== NACA – Nascent polypeptide associated complex subunit alpha 2, Canis lupus ==

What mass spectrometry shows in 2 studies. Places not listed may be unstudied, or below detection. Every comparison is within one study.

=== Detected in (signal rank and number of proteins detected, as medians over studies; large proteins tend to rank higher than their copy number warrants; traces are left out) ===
- endothelial colony-forming cells — no. 560 of 7200 (1 study)

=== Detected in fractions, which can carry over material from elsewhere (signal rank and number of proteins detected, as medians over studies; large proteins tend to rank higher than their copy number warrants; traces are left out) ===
- jejunum, mucus — no. 470 of 3500 (1 study)
- proximal colon, mucus — no. 510 of 3200 (1 study)
- distal colon, mucus — no. 610 of 3600 (1 study)
- duodenum, mucus — no. 630 of 3300 (1 study)